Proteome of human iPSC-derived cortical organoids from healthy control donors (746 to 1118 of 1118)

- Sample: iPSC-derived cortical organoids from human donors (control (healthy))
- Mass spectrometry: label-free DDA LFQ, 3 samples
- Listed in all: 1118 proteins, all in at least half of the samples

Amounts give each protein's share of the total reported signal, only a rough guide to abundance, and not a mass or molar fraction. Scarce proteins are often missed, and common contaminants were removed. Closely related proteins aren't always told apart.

- Activator of 90 kDa heat shock protein ATPase homolog 1 (AHSA1) [78 ppm]
- RNA-binding protein Nova-2 (NOVA2) [77 ppm]
- Flap endonuclease 1 (FEN1) [77 ppm]
- Actin-related protein 2/3 complex subunit 4 (ARPC4) [77 ppm]
- Mitochondrial import receptor subunit TOM70 (TOMM70) [77 ppm]
- Endothelial differentiation-related factor 1 (EDF1) [77 ppm]
- Peroxisomal multifunctional enzyme type 2 (HSD17B4) [77 ppm]
- Neuronal-specific septin-3 (SEPTIN3) [77 ppm]
- Heat shock 70 kDa protein 4L (HSPA4L) [76 ppm]
- Ras-related protein Rab-14 (RAB14) [76 ppm]
- DnaJ homolog subfamily C member 9 (DNAJC9) [76 ppm]
- Tumor protein D54 (TPD52L2) [76 ppm]
- Enolase-phosphatase E1 (ENOPH1) [76 ppm]
- Glypican-2 (GPC2) [76 ppm]
- Arginine--tRNA ligase, cytoplasmic (RARS1) [76 ppm]
- Ubiquitin carboxyl-terminal hydrolase 7 (USP7) [76 ppm]
- Drebrin-like protein (DBNL) [76 ppm]
- Eukaryotic translation initiation factor 3 subunit E (EIF3E) [75 ppm]
- Importin subunit alpha-3 (KPNA4) [75 ppm]
- Probable ATP-dependent RNA helicase DDX6 (DDX6) [75 ppm]
- Actin-related protein 2/3 complex subunit 2 (ARPC2) [75 ppm]
- Polyadenylate-binding protein 2 (PABPN1) [74 ppm]
- Protein LZIC (LZIC) [74 ppm]
- Paralemmin-1 (PALM) [74 ppm]
- Cytoplasmic dynein 1 light intermediate chain 1 (DYNC1LI1) [73 ppm]
- Proteasome subunit beta type-4 (PSMB4) [73 ppm]
- PEST proteolytic signal-containing nuclear protein (PCNP) [73 ppm]
- ATP synthase F(1) complex subunit gamma, mitochondrial (ATP5F1C) [73 ppm]
- Host cell factor 1 (HCFC1) [72 ppm]
- 26S proteasome non-ATPase regulatory subunit 10 (PSMD10) [72 ppm]
- Plexin-A4 (PLXNA4) [71 ppm]
- Lysine--tRNA ligase (KARS1) [71 ppm]
- Proteasome subunit beta type-7 (PSMB7) [71 ppm]
- COP9 signalosome complex subunit 7b (COPS7B) [71 ppm]
- DnaJ homolog subfamily A member 2 (DNAJA2) [71 ppm]
- Ras GTPase-activating protein-binding protein 2 (G3BP2) [71 ppm]
- Peptidyl-prolyl cis-trans isomerase NIMA-interacting 1 (PIN1) [71 ppm]
- CXXC motif containing zinc binding protein (CZIB) [70 ppm]
- Ras-related protein Rab-18 (RAB18) [70 ppm]
- Golgi apparatus protein 1 (GLG1) [70 ppm]
- Protein phosphatase 1 regulatory subunit 7 (PPP1R7) [69 ppm]
- Delta(3,5)-Delta(2,4)-dienoyl-CoA isomerase, mitochondrial (ECH1) [69 ppm]
- Tryptophan--tRNA ligase, cytoplasmic (WARS1) [69 ppm]
- Neurofilament light polypeptide (NEFL) [69 ppm]
- Small nuclear ribonucleoprotein E (SNRPE) [69 ppm]
- Guanine nucleotide-binding protein G(o) subunit alpha (GNAO1) [68 ppm]
- Actin-related protein 2/3 complex subunit 5 (ARPC5) [68 ppm]
- NAD(P)H-hydrate epimerase (NAXE) [68 ppm]
- Myelin expression factor 2 (MYEF2) [68 ppm]
- Eukaryotic translation initiation factor 3 subunit B (EIF3B) [68 ppm]
- RNA-binding protein 14 (RBM14) [67 ppm]
- Plasma membrane calcium-transporting ATPase 4 (ATP2B4) [67 ppm]
- Actin-like protein 6A (ACTL6A) [66 ppm]
- DnaJ homolog subfamily C member 8 (DNAJC8) [66 ppm]
- Serine/arginine-rich splicing factor 6 (SRSF6) [66 ppm]
- Flavin reductase (NADPH) (BLVRB) [66 ppm]
- Protein TFG (TFG) [66 ppm]
- Dihydrolipoyllysine-residue succinyltransferase component of 2-oxoglutarate dehydrogenase complex, mitochondrial (DLST) [65 ppm]
- U6 snRNA-associated Sm-like protein LSm2 (LSM2) [65 ppm]
- Protein canopy homolog 2 (CNPY2) [65 ppm]
- Ubiquitin-like protein NEDD8 (NEDD8/MDP1) [65 ppm]
- Aminoacyl tRNA synthase complex-interacting multifunctional protein 1 (AIMP1) [64 ppm]
- 26S proteasome non-ATPase regulatory subunit 7 (PSMD7) [64 ppm]
- Large ribosomal subunit protein eL29 (RPL29) [64 ppm]
- Eukaryotic translation initiation factor 2 subunit 3 (EIF2S3/EIF2S3B) [64 ppm]
- Protein DEK (DEK) [64 ppm]
- Methylosome subunit pICln (CLNS1A) [64 ppm]
- Small nuclear ribonucleoprotein F (SNRPF) [64 ppm]
- Eukaryotic initiation factor 4A-II (EIF4A2) [63 ppm]
- BUB3-interacting and GLEBS motif-containing protein ZNF207 (ZNF207) [63 ppm]
- Protein lin-28 homolog A (LIN28A) [63 ppm]
- Pinin (PNN) [63 ppm]
- Replication protein A 32 kDa subunit (RPA2) [63 ppm]
- Eukaryotic translation initiation factor 3 subunit F (EIF3F) [63 ppm]
- eIF5-mimic protein 2 (BZW1) [63 ppm]
- Xaa-Pro aminopeptidase 1 (XPNPEP1) [63 ppm]
- Casein kinase II subunit alpha (CSNK2A1/CSNK2A3) [63 ppm]
- Delta-1-pyrroline-5-carboxylate synthase (ALDH18A1) [63 ppm]
- PRA1 family protein 2 (PRAF2) [62 ppm]
- Elongin-C (ELOC) [62 ppm]
- Four and a half LIM domains protein 1 (FHL1) [62 ppm]
- Peptidyl-prolyl cis-trans isomerase FKBP2 (FKBP2) [62 ppm]
- Aflatoxin B1 aldehyde reductase member 2 (AKR7A2) [62 ppm]
- Thioredoxin reductase 1, cytoplasmic (TXNRD1) [62 ppm]
- Keratin, type I cytoskeletal 18 (KRT18) [62 ppm]
- Acylamino-acid-releasing enzyme (APEH) [62 ppm]
- Coatomer subunit beta (COPB1) [62 ppm]
- Large ribosomal subunit protein eL24 (RPL24) [62 ppm]
- Prefoldin subunit 1 (PFDN1) [61 ppm]
- Protein CDV3 homolog (CDV3) [61 ppm]
- C-terminal-binding protein 1 (CTBP1) [61 ppm]
- Prefoldin subunit 4 (PFDN4) [61 ppm]
- Guanine nucleotide-binding protein G(s) subunit alpha isoforms short (GNAS) [60 ppm]
- Serum paraoxonase/arylesterase 2 (PON2) [60 ppm]
- RNA-binding protein 4 (RBM4) [60 ppm]
- SWI/SNF-related matrix-associated actin-dependent regulator of chromatin subfamily E member 1 (SMARCE1) [60 ppm]
- Cytoplasmic dynein 1 light intermediate chain 2 (DYNC1LI2) [60 ppm]
- Gephyrin (GPHN) [60 ppm]
- Phosphoribosylformylglycinamidine synthase (PFAS) [60 ppm]
- Small nuclear ribonucleoprotein G (SNRPG/SNRPGP15) [59 ppm]
- Adenine phosphoribosyltransferase (APRT) [59 ppm]
- NADH-ubiquinone oxidoreductase 75 kDa subunit, mitochondrial (NDUFS1) [59 ppm]
- DnaJ homolog subfamily B member 11 (DNAJB11) [59 ppm]
- Coiled-coil domain-containing protein 124 (CCDC124) [58 ppm]
- Small ubiquitin-related modifier 1 (SUMO1) [58 ppm]
- Methionine adenosyltransferase 2 subunit beta (MAT2B) [57 ppm]
- DDRGK domain-containing protein 1 (DDRGK1) [57 ppm]
- Bleomycin hydrolase (BLMH) [57 ppm]
- Actin-related protein 2/3 complex subunit 3 (ARPC3) [57 ppm]
- Importin subunit alpha-4 (KPNA3) [57 ppm]
- Replication protein A 70 kDa DNA-binding subunit (RPA1) [57 ppm]
- Inorganic pyrophosphatase 2, mitochondrial (PPA2) [57 ppm]
- DNA replication licensing factor MCM6 (MCM6) [57 ppm]
- Nicastrin (NCSTN) [57 ppm]
- Peptidyl-prolyl cis-trans isomerase D (PPID) [57 ppm]
- Gamma-glutamylcyclotransferase (GGCT) [57 ppm]
- Emerin (EMD) [57 ppm]
- Src substrate cortactin (CTTN) [56 ppm]
- Translocon-associated protein subunit delta (SSR4) [56 ppm]
- Lon protease homolog, mitochondrial (LONP1) [56 ppm]
- GTPase HRas (HRAS) [56 ppm]
- Dehydrogenase/reductase SDR family member 6 (BDH2) [56 ppm]
- Valine--tRNA ligase (VARS1) [56 ppm]
- Coxsackievirus and adenovirus receptor (CXADR) [55 ppm]
- Nucleolar protein 58 (NOP58) [55 ppm]
- Histone H2A type 2-B (H2AC21) [55 ppm]
- 7-dehydrocholesterol reductase (DHCR7) [55 ppm]
- Integrin beta-1 (ITGB1) [55 ppm]
- General vesicular transport factor p115 (USO1) [54 ppm]
- DNA replication licensing factor MCM4 (MCM4) [54 ppm]
- Protein ERGIC-53 (LMAN1) [54 ppm]
- Far upstream element-binding protein 3 (FUBP3) [54 ppm]
- Protein RCC2 (RCC2) [54 ppm]
- Protein tweety homolog 3 (TTYH3) [54 ppm]
- Ubiquilin-1 (UBQLN1) [53 ppm]
- Cytochrome c oxidase subunit 2 (MT-CO2) [53 ppm]
- Signal recognition particle subunit SRP72 (SRP72) [53 ppm]
- Trifunctional enzyme subunit alpha, mitochondrial (HADHA) [53 ppm]
- Cytochrome c oxidase subunit 4 isoform 1, mitochondrial (COX4I1) [53 ppm]
- RNA-binding protein 3 (RBM3) [52 ppm]
- Inositol monophosphatase 1 (IMPA1) [52 ppm]
- Histone deacetylase 2 (HDAC2) [52 ppm]
- SWI/SNF-related matrix-associated actin-dependent regulator of chromatin subfamily A member 5 (SMARCA5) [52 ppm]
- 4-trimethylaminobutyraldehyde dehydrogenase (ALDH9A1) [52 ppm]
- Agrin (AGRN) [51 ppm]
- Spermidine synthase (SRM) [51 ppm]
- Cysteine--tRNA ligase, cytoplasmic (CARS1) [51 ppm]
- Dihydropteridine reductase (QDPR) [51 ppm]
- ATP-citrate synthase (ACLY) [50 ppm]
- CDGSH iron-sulfur domain-containing protein 2 (CISD2) [50 ppm]
- Lysosomal alpha-glucosidase (GAA) [50 ppm]
- Adenosine 5'-monophosphoramidase HINT2 (HINT2) [50 ppm]
- Dolichyl-diphosphooligosaccharide--protein glycosyltransferase subunit DAD1 (DAD1) [50 ppm]
- Insulin-like growth factor 2 mRNA-binding protein 2 (IGF2BP2) [50 ppm]
- Eukaryotic translation initiation factor 3 subunit I (EIF3I) [50 ppm]
- Phosphoglucomutase-1 (PGM1) [49 ppm]
- Growth factor receptor-bound protein 2 (GRB2) [49 ppm]
- Nucleoredoxin (NXN) [49 ppm]
- Regulation of nuclear pre-mRNA domain-containing protein 1B (RPRD1B) [49 ppm]
- DnaJ homolog subfamily B member 1 (DNAJB1) [49 ppm]
- Regulator of chromosome condensation (RCC1) [49 ppm]
- ATP-dependent 6-phosphofructokinase, liver type (PFKL) [48 ppm]
- Protein arginine N-methyltransferase 5 (PRMT5) [48 ppm]
- Electrogenic aspartate/glutamate antiporter SLC25A13, mitochondrial (SLC25A13) [48 ppm]
- Cytochrome b-c1 complex subunit 7 (UQCRB) [48 ppm]
- Membrane-associated progesterone receptor component 2 (PGRMC2) [47 ppm]
- Glutathione peroxidase 1 (GPX1) [47 ppm]
- Ornithine aminotransferase, mitochondrial (OAT) [47 ppm]
- COP9 signalosome complex subunit 1 (GPS1) [47 ppm]
- Trifunctional enzyme subunit beta, mitochondrial (HADHB) [47 ppm]
- Transmembrane emp24 domain-containing protein 2 (TMED2) [46 ppm]
- DNA replication licensing factor MCM7 (MCM7) [46 ppm]
- Nck-associated protein 1 (NCKAP1) [46 ppm]
- ELAV-like protein 2 (ELAVL2) [46 ppm]
- dCTP pyrophosphatase 1 (DCTPP1) [45 ppm]
- BolA-like protein 2 (BOLA2) [45 ppm]
- Focal adhesion kinase 1 (PTK2) [45 ppm]
- Threonine--tRNA ligase 1, cytoplasmic (TARS1) [45 ppm]
- Polyadenylate-binding protein-interacting protein 1 (PAIP1) [45 ppm]
- rRNA 2'-O-methyltransferase fibrillarin (FBL) [45 ppm]
- Copine-3 (CPNE3) [44 ppm]
- Eukaryotic translation initiation factor 4 gamma 2 (EIF4G2) [44 ppm]
- Transcription and mRNA export factor ENY2 (ENY2) [44 ppm]
- Eukaryotic translation initiation factor 2 subunit 2 (EIF2S2) [44 ppm]
- Protein FAM162A (FAM162A) [44 ppm]
- Endophilin-A2 (SH3GL1) [44 ppm]
- Protein enabled homolog (ENAH) [43 ppm]
- Melanoma-associated antigen D2 (MAGED2) [43 ppm]
- Dynactin subunit 3 (DCTN3) [43 ppm]
- Coatomer subunit alpha (COPA) [43 ppm]
- Ubiquitin carboxyl-terminal hydrolase 9X (USP9X) [43 ppm]
- Acid ceramidase (ASAH1) [43 ppm]
- DNA mismatch repair protein Msh2 (MSH2) [42 ppm]
- Eukaryotic translation initiation factor 3 subunit C (EIF3C/EIF3CL) [42 ppm]
- Vesicle-trafficking protein SEC22b (SEC22B) [42 ppm]
- Calretinin (CALB2) [41 ppm]
- Rho GTPase-activating protein 1 (ARHGAP1) [41 ppm]
- Cytosolic Fe-S cluster assembly factor NUBP2 (NUBP2) [41 ppm]
- Coatomer subunit beta' (COPB2) [41 ppm]
- Zinc finger protein 512 (ZNF512) [41 ppm]
- Telomeric repeat-binding factor 2-interacting protein 1 (TERF2IP) [41 ppm]
- Eukaryotic translation initiation factor 3 subunit G (EIF3G) [41 ppm]
- Eukaryotic translation initiation factor 3 subunit D (EIF3D) [41 ppm]
- Catalase (CAT) [40 ppm]
- ATPase GET3 (GET3) [40 ppm]
- cAMP-dependent protein kinase type II-alpha regulatory subunit (PRKAR2A) [40 ppm]
- Diablo IAP-binding mitochondrial protein (DIABLO) [40 ppm]
- Multifunctional methyltransferase subunit TRM112-like protein (TRMT112) [40 ppm]
- Nicotinamide phosphoribosyltransferase (NAMPT) [39 ppm]
- Translin-associated protein X (TSNAX) [39 ppm]
- Serine/threonine-protein kinase PAK 1 (PAK1) [39 ppm]
- Dr1-associated corepressor (DRAP1) [38 ppm]
- Cytochrome b-c1 complex subunit Rieske, mitochondrial (UQCRFS1/UQCRFS1P1) [38 ppm]
- Signal peptidase complex subunit 3 (SPCS3) [38 ppm]
- Succinate dehydrogenase [ubiquinone] flavoprotein subunit, mitochondrial (SDHA) [38 ppm]
- Dipeptidyl peptidase 3 (DPP3) [37 ppm]
- Phosphatidylinositol transfer protein alpha isoform (PITPNA) [37 ppm]
- Apoptosis regulator BAX (BAX) [37 ppm]
- RNA-binding protein 12B (RBM12B) [37 ppm]
- Density-regulated protein (DENR) [37 ppm]
- Septin-6 (SEPTIN6) [37 ppm]
- Phosphoserine phosphatase (PSPH) [37 ppm]
- AP-1 complex subunit mu-1 (AP1M1) [37 ppm]
- Large proline-rich protein BAG6 (BAG6) [37 ppm]
- PRA1 family protein 3 (ARL6IP5) [36 ppm]
- Acyl-protein thioesterase 2 (LYPLA2) [36 ppm]
- 2-iminobutanoate/2-iminopropanoate deaminase (RIDA) [36 ppm]
- Vacuolar protein sorting-associated protein 4B (VPS4B) [36 ppm]
- Protein transport protein Sec31A (SEC31A) [36 ppm]
- Kinesin-like protein KIF2A (KIF2A) [36 ppm]
- Protein phosphatase 3 catalytic subunit alpha (PPP3CA) [36 ppm]
- Phosphomevalonate kinase (PMVK) [36 ppm]
- NADH dehydrogenase [ubiquinone] 1 alpha subcomplex subunit 5 (NDUFA5) [36 ppm]
- Calbindin (CALB1) [35 ppm]
- Protein S100-A9 (S100A9) [35 ppm]
- Ribosomal protein L10 (RPL10) [35 ppm]
- Ubiquilin-2 (UBQLN2) [35 ppm]
- Clathrin light chain B (CLTB) [35 ppm]
- Glutamine--tRNA ligase (QARS1) [34 ppm]
- Transmembrane protein 43 (TMEM43) [34 ppm]
- CYFIP-related Rac1 interactor B (CYRIB) [34 ppm]
- Dipeptidyl peptidase 2 (DPP7) [34 ppm]
- Ganglioside-induced differentiation-associated protein 1 (GDAP1) [34 ppm]
- Copper transport protein ATOX1 (ATOX1) [34 ppm]
- Transcription elongation regulator 1 (TCERG1) [34 ppm]
- Ubiquitin carboxyl-terminal hydrolase isozyme L3 (UCHL3) [34 ppm]
- Monocarboxylate transporter 1 (SLC16A1) [33 ppm]
- Cysteine and glycine-rich protein 2 (CSRP2) [33 ppm]
- 5'-3' exonuclease PLD3 (PLD3) [33 ppm]
- NEDD8-conjugating enzyme Ubc12 (UBE2M) [33 ppm]
- DNA replication licensing factor MCM2 (MCM2) [33 ppm]
- Cytoplasmic FMR1-interacting protein 2 (CYFIP2) [33 ppm]
- Glutathione S-transferase omega-1 (GSTO1) [33 ppm]
- Adapter molecule crk (CRK) [33 ppm]
- Ephrin-B1 (EFNB1) [32 ppm]
- Interferon-inducible double-stranded RNA-dependent protein kinase activator A (PRKRA) [32 ppm]
- Tubulin-specific chaperone E (TBCE) [32 ppm]
- V-type proton ATPase subunit F (ATP6V1F) [32 ppm]
- Cytosol aminopeptidase (LAP3) [31 ppm]
- Tubulin-specific chaperone D (TBCD) [31 ppm]
- Probable ATP-dependent RNA helicase DDX46 (DDX46) [31 ppm]
- Mesencephalic astrocyte-derived neurotrophic factor (MANF) [31 ppm]
- Protein SEC13 homolog (SEC13) [31 ppm]
- Ubiquitin-conjugating enzyme E2 K (UBE2K) [30 ppm]
- Annexin A7 (ANXA7) [30 ppm]
- L-aminoadipate-semialdehyde dehydrogenase-phosphopantetheinyl transferase (AASDHPPT) [30 ppm]
- Extended synaptotagmin-1 (ESYT1) [30 ppm]
- Ras-related protein Rab-8B (RAB8B) [30 ppm]
- Syntaxin-binding protein 1 (STXBP1) [30 ppm]
- Proteasome subunit beta type-3 (PSMB3) [29 ppm]
- Amidophosphoribosyltransferase (PPAT) [29 ppm]
- N-acetyl-D-glucosamine kinase (NAGK) [29 ppm]
- Importin subunit alpha-7 (KPNA6/KPNA5) [29 ppm]
- Nuclear pore membrane glycoprotein 210 (NUP210) [29 ppm]
- Ran GTPase-activating protein 1 (RANGAP1) [29 ppm]
- Metastasis-associated protein MTA1 (MTA1) [28 ppm]
- Diphosphoinositol polyphosphate phosphohydrolase 3-alpha (NUDT10/NUDT11) [28 ppm]
- Superkiller complex protein 8 (SKIC8) [28 ppm]
- NADH dehydrogenase [ubiquinone] iron-sulfur protein 3, mitochondrial (NDUFS3) [28 ppm]
- Acyl-protein thioesterase 1 (LYPLA1) [28 ppm]
- Protein phosphatase methylesterase 1 (PPME1) [28 ppm]
- Delta(14)-sterol reductase LBR (LBR) [28 ppm]
- cAMP-dependent protein kinase type II-beta regulatory subunit (PRKAR2B) [28 ppm]
- Protein Wnt-8b (WNT8B) [28 ppm]
- Guanine nucleotide-binding protein G(q) subunit alpha (GNAQ) [27 ppm]
- Sorting nexin-3 (SNX3) [27 ppm]
- Tropomyosin alpha-1 chain (TPM1) [27 ppm]
- Choline-phosphate cytidylyltransferase A (PCYT1A) [27 ppm]
- Cytochrome c1, heme protein, mitochondrial (CYC1) [26 ppm]
- Guanylate kinase (GUK1) [26 ppm]
- Eukaryotic translation elongation factor 1 epsilon-1 (EEF1E1) [26 ppm]
- Aldehyde dehydrogenase family 3 member A2 (ALDH3A2) [26 ppm]
- V-type proton ATPase subunit d 1 (ATP6V0D1) [26 ppm]
- Protein PBDC1 (PBDC1) [26 ppm]
- Malectin (MLEC) [26 ppm]
- H/ACA ribonucleoprotein complex subunit 2 (NHP2) [26 ppm]
- Mannosyl-oligosaccharide glucosidase (MOGS) [26 ppm]
- Polyadenylate-binding protein 4 (PABPC4) [26 ppm]
- CDGSH iron-sulfur domain-containing protein 1 (CISD1) [26 ppm]
- Glutathione synthetase (GSS) [25 ppm]
- Prostaglandin reductase 1 (PTGR1) [25 ppm]
- Ganglioside GM2 activator (GM2A) [25 ppm]
- Actin-related protein 2/3 complex subunit 5-like protein (ARPC5L) [25 ppm]
- Cancer-related nucleoside-triphosphatase (NTPCR) [25 ppm]
- DDB1- and CUL4-associated factor 7 (DCAF7) [25 ppm]
- Enoyl-CoA delta isomerase 1, mitochondrial (ECI1) [25 ppm]
- Serine/threonine-protein phosphatase 5 (PPP5C) [25 ppm]
- Cofilin-2 (CFL2) [24 ppm]
- Arginine and glutamate-rich protein 1 (ARGLU1) [24 ppm]
- RNA cytosine C(5)-methyltransferase NSUN2 (NSUN2) [24 ppm]
- WD40 repeat-containing protein SMU1 (SMU1) [24 ppm]
- Ubiquitin-like modifier-activating enzyme 6 (UBA6) [24 ppm]
- Glutamine--fructose-6-phosphate aminotransferase [isomerizing] 1 (GFPT1) [24 ppm]
- Sigma intracellular receptor 2 (TMEM97) [24 ppm]
- Sideroflexin-3 (SFXN3) [23 ppm]
- Proteasome activator complex subunit 3 (PSME3) [23 ppm]
- Protein transport protein Sec61 subunit alpha isoform 1 (SEC61A1/SEC61A2) [23 ppm]
- Transmembrane 9 superfamily member 3 (TM9SF3) [22 ppm]
- Deoxyuridine 5'-triphosphate nucleotidohydrolase, mitochondrial (DUT) [22 ppm]
- Selenoprotein H (SELENOH) [22 ppm]
- WD repeat-containing protein 18 (WDR18) [21 ppm]
- Histone-arginine methyltransferase CARM1 (CARM1) [21 ppm]
- Protein phosphatase 1 regulatory subunit 14B (PPP1R14B) [20 ppm]
- ATP-dependent RNA helicase DDX19B (DDX19B) [20 ppm]
- N-sulphoglucosamine sulphohydrolase (SGSH) [20 ppm]
- Unconventional myosin-VI (MYO6) [20 ppm]
- Coronin-1B (CORO1B) [19 ppm]
- Oxaloacetate tautomerase FAHD1, mitochondrial (FAHD1) [19 ppm]
- Diphosphomevalonate decarboxylase (MVD) [19 ppm]
- Tubulin--tyrosine ligase-like protein 12 (TTLL12) [19 ppm]
- Adenylosuccinate synthetase isozyme 2 (ADSS2) [18 ppm]
- Cold shock domain-containing protein E1 (CSDE1) [18 ppm]
- Charged multivesicular body protein 1a (CHMP1A) [18 ppm]
- Tudor-interacting repair regulator protein (NUDT16L1) [18 ppm]
- Ragulator complex protein LAMTOR3 (LAMTOR3) [18 ppm]
- Haloacid dehalogenase-like hydrolase domain-containing 5 (HDHD5) [18 ppm]
- Ganglioside-induced differentiation-associated protein 1-like 1 (GDAP1L1) [17 ppm]
- Transmembrane protein 205 (TMEM205) [17 ppm]
- Tubulin gamma-1 chain (TUBG1/TUBG2) [17 ppm]
- Lethal(2) giant larvae protein homolog 1 (LLGL1) [17 ppm]
- AH receptor-interacting protein (AIP) [17 ppm]
- SWI/SNF-related matrix-associated actin-dependent regulator of chromatin subfamily B member 1 (SMARCB1) [17 ppm]
- Rootletin (CROCC) [17 ppm]
- Midkine (MDK) [16 ppm]
- Succinate--CoA ligase [ADP/GDP-forming] subunit alpha, mitochondrial (SUCLG1) [16 ppm]
- 1,4-alpha-glucan-branching enzyme (GBE1) [16 ppm]
- Signal recognition particle subunit SRP68 (SRP68) [16 ppm]
- Bis(5'-nucleosyl)-tetraphosphatase [asymmetrical] (NUDT2) [16 ppm]
- Proto-oncogene tyrosine-protein kinase Src (SRC) [16 ppm]
- Adenosylhomocysteinase 3 (AHCYL2) [16 ppm]
- Hypoxanthine-guanine phosphoribosyltransferase (HPRT1) [15 ppm]
- Transmembrane emp24 domain-containing protein 5 (TMED5) [15 ppm]
- Ubiquitin carboxyl-terminal hydrolase isozyme L5 (UCHL5) [15 ppm]
- Dynactin subunit 4 (DCTN4) [15 ppm]
- Serine/threonine-protein phosphatase PP1-gamma catalytic subunit (PPP1CC) [15 ppm]
- Serine dehydratase-like (SDSL) [14 ppm]
- Synaptojanin-2-binding protein (SYNJ2BP) [14 ppm]
- Transcription factor SOX-3 (SOX3) [13 ppm]
- Replication factor C subunit 4 (RFC4) [13 ppm]
- ADP-ribosylhydrolase ARH3 (ADPRS) [12 ppm]
- cAMP-dependent protein kinase inhibitor alpha (PKIA) [12 ppm]
- STE20/SPS1-related proline-alanine-rich protein kinase (STK39) [12 ppm]
- Proteasome inhibitor PI31 subunit (PSMF1) [12 ppm]
- Dehydrogenase/reductase SDR family member 7 (DHRS7) [11 ppm]
- Toll-interacting protein (TOLLIP) [11 ppm]
- Asparagine synthetase [glutamine-hydrolyzing] (ASNS) [11 ppm]
- DAZ-associated protein 1 (DAZAP1) [10 ppm]
- GDP-L-fucose synthase (GFUS) [9.8 ppm]
- Epsin-1 (EPN1) [9.8 ppm]
- Synaptophysin-like protein 1 (SYPL1) [9.2 ppm]
- Reticulophagy regulator 3 (RETREG3) [8.6 ppm]
- Solute carrier family 2, facilitated glucose transporter member 3 (SLC2A3/SLC2A14) [8.5 ppm]
- 26S proteasome non-ATPase regulatory subunit 5 (PSMD5) [5.7 ppm]